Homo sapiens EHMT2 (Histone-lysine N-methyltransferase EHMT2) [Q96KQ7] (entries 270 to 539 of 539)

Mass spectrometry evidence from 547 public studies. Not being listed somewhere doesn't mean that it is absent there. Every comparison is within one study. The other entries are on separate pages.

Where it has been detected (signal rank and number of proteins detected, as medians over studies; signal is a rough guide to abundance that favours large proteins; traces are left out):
  SKM-1 cells  #3700 of 6000 (1 study)
  AsPC-1 cells  #3500 of 5300 (2 studies, 2700 to 4200)
  Caco-2 cells (Homo sapiens with Severe acute respiratory syndrome coronavirus 2)  #3800 of 6300 (2 studies, 3300 to 4200)
  NCI-H1975 cells  #4200 of 7900 (1 study)
  NIH:OVCAR-3 cells  #3300 of 4900 (1 study)
  ERα-CALUX cells  #3300 of 4700 (1 study)
  A549-hACE2 cells (Homo sapiens with Severe acute respiratory syndrome coronavirus 2)  #3900 of 6700 (1 study)
  GSC456 glioblastoma stem cells  #4000 of 7000 (1 study)
  LPS141 cells  #3900 of 6600 (1 study)
  A549-hACE2 cells  #4000 of 6700 (1 study)
  NCI-H2030 cells  #4300 of 7900 (1 study)
  iPSC-derived astrocytes  #3800 of 6100 (2 studies, 3300 to 4300)
  KURAMOCHI cells  #3500 of 5100 (1 study)
  KM12L4a cells  #3700 of 5600 (1 study)
  MOLM-13 cells  #4300 of 7600 (2 studies, 3800 to 4700)
  colorectal cancer organoids  #3900 of 6300 (2 studies, 3400 to 4400)
  CD4+ CAR-T cells  #3500 of 5100 (1 study)
  pancreatic cancer cells  #3900 of 6300 (3 studies, 2000 to 4600)
  retinal pigment epithelium  #4200 of 7100 (1 study)
  liver sinusoidal endothelial cells  #4100 of 6800 (1 study)
  A549 cells (Homo sapiens with Human adenovirus C serotype 5)  #3700 of 5600 (1 study)
  GP2d cells  #3900 of 6200 (1 study)
  TT cells  #4400 of 8100 (1 study)
  HCCLM3 cells  #3800 of 5800 (1 study)
  HFFF2 cells  #4000 of 6700 (1 study)
  1BR3-hTERT cells  #4300 of 7400 (1 study)
  IMR-90 cells  #4300 of 7500 (1 study)
  MV4-11 cells  #4200 of 7000 (4 studies, 3700 to 4900)
  BLM cells  #4400 of 7700 (1 study)
  umbilical vein endothelial cells  #4000 of 6500 (1 study)
  DLD-1 cells  #4700 of 8900 (3 studies, 2900 to 4900)
  astrocytes (Homo sapiens with Severe acute respiratory syndrome coronavirus 2)  #3700 of 5600 (1 study)
  Calu-3 cells (Homo sapiens with Severe acute respiratory syndrome coronavirus 2)  #4300 of 7400 (3 studies, 4100 to 4700)
  NCI-H660 cells  #4900 of 9500 (1 study)
  Calu-3 cells  #4300 of 7400 (2 studies, 4000 to 4700)
  T-REx-293 cells  #4800 of 8900 (1 study)
  hTERT RPE-1 cells  #4500 of 7800 (2 studies, 3700 to 5200)
  valve interstitial cells  #4400 of 7600 (1 study)
  astrocytes  #3800 of 5600 (1 study)
  SW1463 cells  #4700 of 8600 (1 study)
  SK-MEL-2 cells  #4600 of 8000 (1 study)
  enteroids  #4100 of 6300 (1 study)
  HUVEC  #4700 of 8500 (3 studies, 3300 to 5800)
  AGS cells  #4100 of 6400 (2 studies, 3600 to 4700)
  brain endothelial cells  #4700 of 8500 (1 study)
  U-87 MG cells  #4600 of 7900 (2 studies, 4400 to 4800)
  NCI-H292 cells  #4000 of 6000 (1 study)
  bone marrow plasma cells  #4000 of 5900 (1 study)
  SaOS-2 cells  #4400 of 7000 (1 study)
  esophagus  #4000 of 6000 (1 study)
  WM239A cells  #4400 of 7200 (1 study)
  ME-1 cells  #4000 of 5800 (1 study)
  iPSC-derived retinal pigment epithelium  #4600 of 7600 (1 study)
  blastocyst  #4000 of 5800 (1 study)
  PL-21 cells  #4000 of 5700 (1 study)
  HUVEC-CS cells  #4100 of 5900 (1 study)
  CD8+ CAR-T cells  #4200 of 6400 (1 study)
  AC16 cells  #4200 of 6500 (2 studies, 4200 to 4300)
  cortical organoids  #4100 of 6100 (1 study)
  Jurkat cells  #4800 of 8100 (4 studies, 2200 to 5000)
  MelJuSo cells  #4400 of 6700 (1 study)
  metastatic pancreatic ductal adenocarcinoma tumor  #4500 of 7000 (1 study)
  HFFF-TERT fibroblasts (Homo sapiens with Human betaherpesvirus 5)  #4800 of 7800 (1 study)
  prostate cancer organoids  #4500 of 7100 (1 study)
  aortic endothelial cells  #5100 of 8600 (1 study)
  DU145 cells  #4300 of 6200 (2 studies, 4200 to 4500)
  Ewing sarcoma cells  #4700 of 7300 (1 study)
  breast tumor  #4500 of 6700 (1 study)
  kidney endothelial cells  #5100 of 8500 (1 study)
  iPSC-derived endothelial cells  #4500 of 6700 (1 study)
  pericytes (Homo sapiens with Severe acute respiratory syndrome coronavirus 2)  #4500 of 6500 (1 study)
  lung endothelial cells  #5100 of 8500 (1 study)
  mesangial cells  #4600 of 6800 (1 study)
  KM12C cells  #4600 of 6800 (1 study)
  MCF10A cells  #4800 of 7200 (3 studies, 1600 to 6200)
  KM12SM cells  #4600 of 6700 (1 study)
  COR-L24 cells  #5200 of 8500 (1 study)
  colorectal tumor  #5800 of 10000 (1 study)
  articular chondrocytes  #5000 of 7200 (1 study)
  MEG-01 cells  #5100 of 7400 (1 study)
  liver endothelial cells  #5500 of 8400 (1 study)
  PC-3 cells  #5300 of 7600 (3 studies, 3900 to 5300)
  cardiac endothelial cells  #5600 of 8400 (1 study)
  endothelial colony forming cells  #5600 of 8300 (1 study)
  mammary xenograft tumor (Homo sapiens with Mus musculus)  #5600 of 8100 (1 study)
  blood outgrowth endothelial cells  #5800 of 8300 (1 study)

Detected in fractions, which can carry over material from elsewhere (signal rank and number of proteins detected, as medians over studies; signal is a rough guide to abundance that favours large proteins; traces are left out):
  RPE1 cells, chromatin  #330 of 4600 (1 study)
  HEK293 cells, chromatin  #460 of 4500 (1 study)
  Huh7 cells, nucleus  #560 of 4200 (1 study)
  angular gyrus, sarkosyl-insoluble fraction  #860 of 7500 (1 study)
  HEK293 cells, nucleoplasm  #660 of 4000 (1 study)
  U2OS cells, chromatin  #840 of 3600 (2 studies, 800 to 870)
  foreskin fibroblasts, nucleus  #970 of 4500 (1 study)
  KBM-7 cells, chromatin  #890 of 3200 (1 study)
  HEK293F cells, nucleus  #1400 of 5100 (1 study)
  naive pluripotent stem cells, chromatin  #1600 of 5600 (1 study)
  fibroblasts, nucleus (Homo sapiens with Murine respirovirus)  #1800 of 6600 (1 study)
  fibroblasts, nucleus  #1900 of 6600 (1 study)

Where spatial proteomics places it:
  nucleus  NCI-H1568 cells, NCI-H1975 cells, NCI-H2009 cells, NCI-H727 cells, U2OS cells, HEK293 cells, SGBS preadipocytes, iNeurons
  chromatin  U2OS cells, THP-1 cells, A549 cells
  nucleus, including speckles  HCC827 cells, NCI-H322 cells, U251 cells

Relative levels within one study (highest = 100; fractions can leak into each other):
  bone cancer cell lines 100, endometrium cancer cell lines 93, upper aerodigestive tract cancer cell lines 79, soft tissue cancer cell lines 79, down to kidney cancer cell lines 48
  embryoid bodies 100, induced pluripotent stem cells 91, foreskin fibroblasts 48
  induced pluripotent stem cells 100, RKO cells 71, HT-29 cells 48
  KG-1 cells 100, THP-1 cells 88, HL-60 cells 85, PLB-985 cells 85, down to SD-1 cells 29
  KYSE-270 cells 100, SU.86.86 cells 67, TT cells 50, COR-L24 cells 33
  induced pluripotent stem cells 100, HUVEC 29, iPSC-derived endothelial cells 23
  CAL-33 cells 100, SK-N-AS cells 100, HEK293T cells 66, Jurkat cells 41
  SK-MEL-147 cells 100, MCF7 cells 90, K562 cells 81, LPS141 cells 66, down to Jurkat cells 44
  HPAC cells 100, Panc 10.05 cells 92, MIA PaCa-2 cells 87, SW1990 cells 66, down to AsPC-1 cells 40
  NCI-H23 cells culture medium 100, NCI-H1437 cells culture medium 37, NCI-H1975 cells culture medium 14
  fractions of neural stem cells: nucleus 100, whole 21, cytosol 6
  fractions of HEK293T cells: whole 100, microsomes 84, REEP5-positive ER membrane vesicles 52

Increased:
  HIV-1 and SARS-CoV-2 co-infection vs mock — primary human brain astrocytes cultured from healthy cortical tissue — 1.3x (n=3)
  invasive carcinoma vs FOXJ1-negative epithelium — laser-microdissected epithelial cells from human fallopian tube lesions and high-grade serous carcinoma — 1.7x (n=6)
  chronic heat stress 39 °C for 4 days vs 37 °C, wild type — human HEK293T cells — 1.6x (n=3)
  iPSC 201B7 vs parental dermal fibroblasts — human induced pluripotent stem cells 201B7 vs human dermal fibroblasts HDF1388 in culture — quantified only in iPSC (n=3)
  day 5 vs day 0 of doxycycline-induced NGN3 differentiation — human NGN3-inducible iPSC-derived neurons (NGN3m line) differentiated in culture — 1.5x (n=3)
  day 5 vs day 3 of doxycycline-induced NGN3 differentiation — human NGN3-inducible iPSC-derived neurons (NGN3m line) differentiated in culture — 1.8x (n=3)
  apical-out suspension culture vs Matrigel culture, both in differentiation medium for 6 days — human jejunal enteroids derived from adult stem cells — 2.5x (n=4)
  large cell neuroendocrine carcinoma vs adenocarcinoma — early-stage non-small cell lung cancer tumours — 1.6x (n=10)
  co-culture with neural progenitor cells vs spheroids alone — human MCF-7 breast cancer cells FACS-sorted from 3D spheroids — 1.3x (n=4)
  Semliki Forest virus infection vs mock — human THP-1 cells — 2.2x (n=4)

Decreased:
  PeS-9 (4 µM, 48 h) vs DMSO vehicle — human 22Rv1 prostate cancer cells — 1.5x (n=3)
  SARS-CoV-2 infection (24 h) vs mock — human A549-ACE2 cells — 1.6x (n=4)
  EBV infection (14 days) vs uninfected — primary B cells isolated from human peripheral blood and cultured — 1.3x (n=3)
  EBV infection (28 days) vs uninfected — primary B cells isolated from human peripheral blood and cultured — 1.3x (n=3)
  tazemetostat vs DMSO, wild-type HIV-1 infection — human CD4+ T cells infected in vitro with wild-type HIV-1 — 1.5x (n=6)
  day 70 vs day 0 of differentiation — human cerebral organoids derived from stem cells — 1.4x (n=4)
  day 120 vs day 0 of differentiation — human cerebral organoids derived from stem cells — 1.4x (n=4)
  cortical organoids (IDMA medium) vs undifferentiated iPSCs — 10-week cortical organoids differentiated from human induced pluripotent stem cells vs human induced pluripotent stem cells (UCLiOO017-A-1 line) — 4x (n=3)
  cortical organoids (BrainPhys medium) vs undifferentiated iPSCs — 10-week cortical organoids differentiated from human induced pluripotent stem cells vs human induced pluripotent stem cells (UCLiOO017-A-1 line) — 7.9x (n=3)
  covalent PIN1 inhibitor CL41 vs DMSO — cultured human cells — 1.4x (n=2)
  embryoid body differentiation vs undifferentiated stem cells — embryoid bodies differentiated from human HS980 embryonic stem cells vs human HS980 embryonic stem cells — 1.3x (n=3)
  5 µM FRB44 vs untreated — patient-derived GNS166 glioma stem cells cultured as adherent neural stem cell cultures — 1.9x (n=4)
  5 µM FRB56 vs untreated — patient-derived GNS166 glioma stem cells cultured as adherent neural stem cell cultures — 1.9x (n=4)
  auxin-induced UPF1 depletion (24 h) vs DMSO — human HCT116 cells with auxin-inducible degron-tagged UPF1 — 1.6x (n=4)
  MG132 vs DMSO in complete medium — human HEK293T cells — 1.5x (n=4)
  MG132 vs DMSO in cysteine-free medium — human HEK293T cells — 1.7x (n=4)
  14 days on 3D PDMS scaffolds vs day 0 — CD34-positive hematopoietic stem cells from mobilized peripheral blood of healthy donors, expanded in vitro — 1.6x (n=4)
  PHD2 and GSTP1 double knockout vs control — human HT29 colorectal cancer cells — 1.7x (n=3)
  day 7 vs day 0 of differentiation — human imBMEP-A immortalized bone marrow erythroid progenitor cells — 1.7x (n=8)
  replicative senescent vs proliferative — NP-40-insoluble fraction of human IMR90 lung fibroblasts — 1.5x (n=4)
  Inflachromene (5 days) vs untreated — proliferative early-passage human IMR90 lung fibroblasts — 1.9x (n=3)
  induced hepatocytes vs iPSCs, both control — induced hepatocytes differentiated from human iPSCs in culture vs human induced pluripotent stem cells — 3.4x (n=5)
  Ngn2-induced neurons (18 days) vs hiPSCs — human hiPSC-derived Ngn2-induced neurons vs human hiPSCs — 1.5x (n=2)
  day 1 vs day 0 of neuronal differentiation — H9 human embryonic stem cells differentiating into induced neurons by NGN2 induction — 1.5x (n=2)
  day 2 vs day 0 of neuronal differentiation — H9 human embryonic stem cells differentiating into induced neurons by NGN2 induction — 1.7x (n=2)
  day 4 vs day 0 of neuronal differentiation — H9 human embryonic stem cells differentiating into induced neurons by NGN2 induction — 2.1x (n=2)
  day 6 vs day 0 of neuronal differentiation — H9 human embryonic stem cells differentiating into induced neurons by NGN2 induction — 2x (n=2); this study has 3 more such comparisons
  day 7 of neuronal induction vs undifferentiated iPSCs — human iPSC-derived cells carrying doxycycline-inducible NGN2, cultured feeder-free — 2x (n=3)
  day 14 of neuronal induction vs undifferentiated iPSCs — human iPSC-derived cells carrying doxycycline-inducible NGN2, cultured feeder-free — 1.6x (n=3)
  day 60 vs day 5 of maturation, wild type — human iPSC-derived cardiomyocytes — 2.9x (n=3)
  day 60 vs day 5 of maturation, cTnC D65A mutant — human iPSC-derived cardiomyocytes — 2.8x (n=3)
  iPSC-derived endothelial cells (day 21) vs undifferentiated iPSCs — human iPSC-derived endothelial cells vs human induced pluripotent stem cells — 3.9x (n=3)
  day 17 of differentiation vs day 0 — human induced pluripotent stem cells differentiated into keratinocytes in culture — 1.9x (n=5)
  day 7 of neuronal differentiation vs undifferentiated iPSCs — human KOLF2.1J iPSCs differentiated into neurons in culture — 1.7x (n=5)
  day 10 of neuronal differentiation vs undifferentiated iPSCs — human KOLF2.1J iPSCs differentiated into neurons in culture — 3.1x (n=5)
  day 14 of neuronal differentiation vs undifferentiated iPSCs — human KOLF2.1J iPSCs differentiated into neurons in culture — 3.2x (n=5)
  day 21 of neuronal differentiation vs undifferentiated iPSCs — human KOLF2.1J iPSCs differentiated into neurons in culture — 3.2x (n=5)
  day 28 of neuronal differentiation vs undifferentiated iPSCs — human KOLF2.1J iPSCs differentiated into neurons in culture — 4.3x (n=5)
  day 4 of differentiation vs day 0 iPSCs — human Ff-I01 iPSCs differentiated into hepatocyte-like cells in 2D culture — 2.2x (n=2)
  day 11 of differentiation vs day 0 iPSCs — human Ff-I01 iPSCs differentiated into hepatocyte-like cells in 2D culture — 1.4x (n=3)
  day 13 of differentiation vs day 0 iPSCs — human Ff-I01 iPSCs differentiated into hepatocyte-like cells in 2D culture — 1.7x (n=3)
  day 17 of differentiation vs day 0 iPSCs — human Ff-I01 iPSCs differentiated into hepatocyte-like cells in 2D culture — 2.4x (n=2)
  day 21 of differentiation vs day 0 iPSCs — human Ff-I01 iPSCs differentiated into hepatocyte-like cells in 2D culture — 3.2x (n=3)
  heat shock (0 h recovery) vs mock shock — NP-40-soluble proteins of human K562 cells — 1.3x (n=3)
  heat shock (1 h recovery) vs mock shock — NP-40-soluble proteins of human K562 cells — 1.4x (n=3)
  hepatocellular carcinoma tumor vs adjacent non-tumor tissue — liver tissue from patients with hepatocellular carcinoma — 1.6x (n=124)
  hepatocellular carcinoma tumor vs adjacent non-tumorous liver — immune cell-depleted cell pellets (tumor, hepatocyte and stromal cells) from liver tissue of patients with hepatocellular carcinoma — 3x (n=29)
  10 nM R1881 vs ethanol vehicle — human LNCaP cells grown in charcoal-stripped serum medium — 1.8x (n=3)
  palbociclib (7 days) vs DMSO, in serum-containing medium — human MDA-MB-231 breast cancer cells — 1.7x (n=2)
  palbociclib (7 days) vs DMSO, serum-free medium for the last 24 h — human MDA-MB-231 breast cancer cells — 1.5x (n=3)
  100 nM crenolanib vs DMSO control — human MOLM-14 acute myeloid leukemia cells — 1.4x (n=3)
  crenolanib plus HPI-1 combination vs DMSO control — human MOLM-14 acute myeloid leukemia cells — 1.3x (n=3)
  doxycycline-induced CDS2 knockout vs DMSO vehicle — human OMM2.5 uveal melanoma cells expressing Cas9 with a doxycycline-inducible CDS2 sgRNA — 1.4x (n=3)
  sotorasib plus JWJ-01-306 vs sotorasib alone (3 days) — human pancreatic ductal adenocarcinoma cells — 1.7x (n=3)
  JWJ-01-306 (5 days) vs DMSO — human pancreatic ductal adenocarcinoma cells — 2.6x (n=3)
  day 59 duct-like organoids vs day 13 pancreatic progenitors — pancreatic cells differentiated in vitro from human embryonic stem cell line HUES8 — 1.6x (n=3)
  day 8 vs day 0 of neuronal induction, 2D culture — human ReNcell neural stem cells differentiated into neurons — 1.7x (n=2)
  day 18 vs day 0 of neuronal induction, 2D culture — human ReNcell neural stem cells differentiated into neurons — 2.2x (n=2)
  retinoic acid then retinoic acid plus TPA in 3% FBS for 6 days vs undifferentiated — human SH-SY5Y neuroblastoma cells — 1.7x (n=3)
  differentiation for 10 days vs undifferentiated, wild type — human SH-SY5Y neuroblastoma cells — 1.6x (n=3)
  MZ1-resistant vs parental — human SUM159 breast cancer cells — 2.4x (n=4)
  PMA-differentiated M0 macrophages vs undifferentiated THP-1 monocytes — PMA-differentiated human THP-1 macrophages vs human THP-1 cells — 1.9x (n=3)
  Nutlin-3a (24 h) vs DMSO, in parental cells — human U2OS osteosarcoma cells — 1.7x (n=10)
  100 mM ethanol for 48 h vs untreated — human VL-17A cells (HepG2 derivative overexpressing alcohol dehydrogenase and CYP2E1) — 1.6x (n=5)
  etoposide-resistant WERI-ETOR vs parental WERI-RB1 — human WERI-RB1 retinoblastoma cells — 1.7x (n=5)
  aging vs control — human WI-38 fibroblast cells — 2.2x

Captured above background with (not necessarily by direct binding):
  ARNTL pull-down vs IgG, enzalutamide-resistant 42D cells — RIME pull-downs from human 42D enzalutamide-resistant prostate cancer cells — quantified only in ARNTL 42D (n=4)
  p62 pull-down vs IgG control, untreated cells — anti-p62 immunoprecipitates from human A549 cells vs IgG control immunoprecipitates from human A549 cells — 3.2x (n=4)
  3xFLAG-AMBRA1 pull-down vs 3xFLAG alone, both with pevonedistat — anti-FLAG pull-downs from human BT-16 atypical teratoid rhabdoid tumor cells — 2x (n=5)
  3xFLAG-AMBRA1 pull-down vs 3xFLAG alone, both with pevonedistat — anti-FLAG pull-downs from human CHLA-266 atypical teratoid rhabdoid tumor cells — 3.4x (n=5)
  XIST RNA FISH+ labeling vs control — streptavidin pull-downs of biotinylated proteins from fixed human cultured cells — 2.3x (n=3)
  EZH2 pull-down vs IgG control — anti-EZH2 pull-downs from human DIPG007 diffuse midline glioma cells vs anti-IgG control pull-downs from human DIPG007 diffuse midline glioma cells — 5.4x (n=3)
  RING1B pull-down vs IgG control, cycling cells — anti-RING1B pull-downs from human fibroblasts vs anti-IgG pull-downs from human fibroblasts — quantified only in Cycling RING1B (n=3)
  RING1B pull-down vs IgG control, quiescent cells — anti-RING1B pull-downs from human fibroblasts vs anti-IgG pull-downs from human fibroblasts — 13x (n=3)
  HDAC1-FLAG pull-down vs control pull-down — anti-FLAG pull-downs from human HAP1 cells — 100x (n=3)
  EdU-biotin nascent DNA pull-down vs no biotin-azide control — nascent DNA iPOND pull-downs from human HCT116 cells — quantified only in untreated (n=3)
  EPOP wild-type pull-down vs GFP alone — anti-FLAG pull-downs from human HEK293 cells stably expressing FLAG-HA-EPOP vs anti-FLAG pull-downs from human HEK293 cells stably expressing FLAG-HA-GFP — 2.3x (n=4)
  EPOP L40A pull-down vs GFP alone — anti-FLAG pull-downs from human HEK293 cells stably expressing FLAG-HA-EPOP vs anti-FLAG pull-downs from human HEK293 cells stably expressing FLAG-HA-GFP — 3.5x (n=4)
  EPOP C-terminal mutant pull-down vs GFP alone — anti-FLAG pull-downs from human HEK293 cells stably expressing FLAG-HA-EPOP vs anti-FLAG pull-downs from human HEK293 cells stably expressing FLAG-HA-GFP — 2.5x (n=4)
  EHMT2-BirA*Flag pull-down vs BirA*Flag alone — streptavidin pull-downs from human HEK293 cells — quantified only in EHMT2 BioID (n=3)
  anti-CCT3 IP vs mock IgG IP, nuclear fraction — pull-downs from the nuclear fraction of DSP-crosslinked human HEK293-F cells — quantified only in nucleus CCT3 (n=4)
  BmTyr with Cu labeling vs untransfected — human HEK293T cells, nucleus proximity-labeling samples — quantified only in BmTyr Cu (n=3)
  GFP-TRIB2 pull-down vs GFP alone — anti-GFP pull-downs from human HEK293T cells transiently expressing GFP-fusion proteins — 3.7x (n=3)
  MAFG miniTurbo pull-down (DMSO) vs NLS-miniTurbo control — streptavidin pull-downs of biotinylated proteins from human HEK293T cells expressing miniTurbo fusions — 28x (n=2)
  anti-G9a pull-down vs control IgG pull-down — immunoprecipitates from human induced pluripotent stem cells — quantified only in G9a IP (n=3, technical repeats)
  TRIM24 pull-down vs IgG — RIME pull-downs from human MCF-7 cells — quantified only in MCF-7 TRIM24 (n=4)
  C/EBPα p42-BirA vs BirA alone — neutravidin pull-downs of biotinylated proteins from human NB4 cells expressing BirA ligase — 2.9x (n=8)
  C/EBPα p30-BirA vs BirA alone — neutravidin pull-downs of biotinylated proteins from human NB4 cells expressing BirA ligase — 3.7x (n=4)
  EZH2 ProtA-TurboID vs IgG control, after DMSO — human NCI-H69 small cell lung cancer cells — 2.8x (n=3)
  H3K9me3-targeted ProtA-Turbo vs IgG-targeted control — streptavidin pull-downs after antibody-targeted ProtA-Turbo biotinylation in human U937 cells — 86x (n=3)
  SUMO2/3 pull-down vs IgG control pull-down, vehicle-treated — RIME chromatin pull-downs from human VCaP cells — quantified only in SUMO DMSO vehicle (n=3)

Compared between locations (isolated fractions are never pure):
  blood outgrowth endothelial cells vs umbilical vein endothelial cells, both untreated — Homo sapiens — 1.9x lower (n=3)
  nucleus vs cytosol, resting cells — Homo sapiens CD4+ T cells — 4.5x higher (n=3)
  nucleus vs cytoplasm in mock-infected cells — Homo sapiens cultured cells — 39x higher (n=4)
  fibroblasts vs iPSCs — Homo sapiens — 1.9x lower (n=3)
  foreskin fibroblasts vs H9 embryonic stem cells — Homo sapiens — 1.4x lower (n=3)
  foreskin fibroblasts vs HS980 embryonic stem cells — Homo sapiens — 1.7x lower (n=3)
  nuclear vs cytoplasmic fraction, mock-infected — Homo sapiens foreskin fibroblasts — quantified only in Nucleus mock (n=3)
  nuclear fraction vs cytoplasmic fraction — Homo sapiens HEK293F cells — quantified only in nucleus input (n=4)
  HT-29 cells vs iPSCs — Homo sapiens — 2.1x lower (n=3)
  HUVECs vs iPSCs — Homo sapiens — 3.6x lower (n=3)
  nucleus vs whole cell input — human neural stem cells — 4.6x higher (n=4)
  nucleus vs cytosol — human neural stem cells — 16x higher (n=4)
  RKO cells vs iPSCs — Homo sapiens — 1.4x lower (n=3)
  RS4;11 B-ALL cells vs EBV B lymphoblastoid cells — Homo sapiens cell surface — 2.9x higher (n=3)

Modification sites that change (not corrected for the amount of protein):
  K200 acetylation (Q96KQ7): MS-275 (3 µM, 24 h) vs untreated — human HAP1 cells — 1.5x higher (n=3)
  K920 acetylation (Q96KQ7): HDAC3 knockout with catalytically inactive HDAC3 vs wild type — human HAP1 cells — 1.5x higher (n=3)
  S1187 phosphorylation (Q96KQ7): DYRK1A(WT)-SFB overexpression vs parental — human RPE-1 retinal pigment epithelial cells — 1.8x lower (n=4)
  S1187 phosphorylation (Q96KQ7): kinase-dead DYRK1A(K188R)-SFB vs wild-type DYRK1A-SFB overexpression — human RPE-1 retinal pigment epithelial cells — 1.3x higher (n=4)
  S119 phosphorylation (Q96KQ7): MRTX1257 (24 h) vs DMSO — human NCI-H358 lung cancer cells — 1.5x lower (n=4)
  S119 phosphorylation (Q96KQ7): vvDD-IL2 vaccinia virus infection vs mock — human PANC-1 pancreatic carcinoma cells — 1.5x lower (n=4)
  S119 phosphorylation (Q96KQ7): copanlisib (24 h) vs vehicle control (24 h) — human pancreatic ductal adenocarcinoma cells — 2.8x lower (n=3)
  S119 phosphorylation (Q96KQ7): copanlisib plus subasumstat (24 h) vs vehicle control (24 h) — human pancreatic ductal adenocarcinoma cells — 2.4x lower (n=3)
  S119 phosphorylation (Q96KQ7): USP7 inhibitor (2 h) vs untreated — human retinal pigment epithelial cells — 1.4x lower (n=3)
  S119 phosphorylation (Q96KQ7): USP7 inhibitor (4 h) vs untreated — human retinal pigment epithelial cells — 1.3x lower (n=2)
  S119 phosphorylation (Q96KQ7): okadaic acid vs untreated — human retinal pigment epithelial cells — 1.5x lower (n=3)
  S119 phosphorylation (Q96KQ7): DYRK1B-SFB overexpression (doxycycline, 36 h) vs DYRK1B control line — human RPE1 epithelial cells — 1.8x lower (n=2)
  S119 phosphorylation (Q96KQ7): DYRK1A(WT)-SFB overexpression vs parental — human RPE-1 retinal pigment epithelial cells — 4.7x lower (n=4)
  S119 phosphorylation (Q96KQ7): kinase-dead DYRK1A(K188R)-SFB vs wild-type DYRK1A-SFB overexpression — human RPE-1 retinal pigment epithelial cells — 4.6x higher (n=4)
  S119 phosphorylation (Q96KQ7): 8 days vs 0 min of differentiation — human pluripotent stem cells differentiating into cerebral organoids — 1.6x lower (n=4)
  S140 phosphorylation (Q96KQ7): copanlisib plus subasumstat (24 h) vs vehicle control (24 h) — human pancreatic ductal adenocarcinoma cells — 1.6x lower (n=3)
  S232 phosphorylation (Q96KQ7): HBSS starvation (1 h) vs fed DMEM — human A549 cells — 1.7x lower (n=6)
  S232 phosphorylation (Q96KQ7): 10% serum (10 min) vs untreated — human cardiac myocytes (HCM) in culture — 3.2x higher (n=4)
  S232 phosphorylation (Q96KQ7): 10% serum (10 min) vs untreated — human DLD-1 cells — 2x higher (n=4)
  S232 phosphorylation (Q96KQ7): 10% serum (10 min) vs untreated — human HepG2 cells — 1.5x higher (n=4)
  S232 phosphorylation (Q96KQ7): okadaic acid vs untreated — human retinal pigment epithelial cells — 2.1x higher (n=3)
  S232 phosphorylation (Q96KQ7): LB-100 (4 µM, 12 h) vs untreated — human SW-480 colorectal adenocarcinoma cells — 3.5x higher (n=4)
  S237 phosphorylation (Q96KQ7): 10% serum (10 min) vs untreated — human cardiac myocytes (HCM) in culture — 2.6x lower (n=4)
  S237 phosphorylation (Q96KQ7): MRTX1257 (24 h) vs DMSO — human NCI-H358 lung cancer cells — 1.7x lower (n=4)
  S246 phosphorylation (Q96KQ7): copanlisib plus subasumstat (24 h) vs vehicle control (24 h) — human pancreatic ductal adenocarcinoma cells — 1.8x lower (n=3)
  S246 phosphorylation (Q96KQ7): okadaic acid vs untreated — human retinal pigment epithelial cells — 3.1x higher (n=3)
  S246 phosphorylation (Q96KQ7): SCF (30 min) vs untreated — human skin-derived mast cells cultured from skin — quantified only in SCF 30 min (n=3)
  S246 phosphorylation (Q96KQ7): SCF (30 min) vs untreated — human skin-derived mast cells cultured from foreskin tissue — quantified only in SCF 30 min (n=3)
  S246 phosphorylation (Q96KQ7): LB-100 (4 µM, 12 h) vs untreated — human SW-480 colorectal adenocarcinoma cells — 2.4x higher (n=4)
  S350 phosphorylation (Q96KQ7): copanlisib (24 h) vs vehicle control (24 h) — human pancreatic ductal adenocarcinoma cells — 2.4x lower (n=3)
  S350 phosphorylation (Q96KQ7): copanlisib plus subasumstat (24 h) vs vehicle control (24 h) — human pancreatic ductal adenocarcinoma cells — 2.5x lower (n=3)
  S350 phosphorylation (Q96KQ7): LB-100 (4 µM, 12 h) vs untreated — human SW-480 colorectal adenocarcinoma cells — 2.7x higher (n=4)
  S40 phosphorylation (Q96KQ7): TNF (3 h) vs DMSO vehicle — human U937 cells (control clones) — 5.3x higher (n=7)
  S40 phosphorylation (Q96KQ7): TNF plus Smac mimetic plus IDN-6556 vs TNF plus Smac mimetic (3 h) — human U937 cells (control clones) — 9.9x lower (n=7)
  S408 and/or T411 phosphorylation (Q96KQ7): copanlisib (24 h) vs vehicle control (24 h) — human pancreatic ductal adenocarcinoma cells — 1.7x higher (n=3)
  S412 phosphorylation (Q96KQ7): cisplatin for 24 h vs untreated, V5 control cells — human OVCAR5 ovarian cancer cells — 2.1x higher (n=4)
  S412 phosphorylation (Q96KQ7): cisplatin for 24 h vs untreated, V5-CT45 cells — human OVCAR5 ovarian cancer cells — 2.7x higher (n=4)
  S413 phosphorylation (Q96KQ7): cisplatin for 24 h vs untreated, V5-CT45 cells — human OVCAR5 ovarian cancer cells — 1.9x higher (n=4)
  S569 phosphorylation (Q96KQ7): MRTX1257 (24 h) vs DMSO — human MIA PaCa-2 pancreatic cancer cells — 1.3x higher (n=4)
  T221 phosphorylation (Q96KQ7): 2 µM rosiglitazone vs solvent control — differentiated human SGBS adipocytes at day 12 — 6.2x higher (n=4)
  T44 phosphorylation (Q96KQ7): 10% serum (10 min) vs untreated — human cardiac myocytes (HCM) in culture — 6.9x higher (n=4)
  T555 phosphorylation (Q96KQ7): DYRK1B-SFB overexpression (doxycycline, 36 h) vs DYRK1B control line — human RPE1 epithelial cells — 1.3x higher (n=2)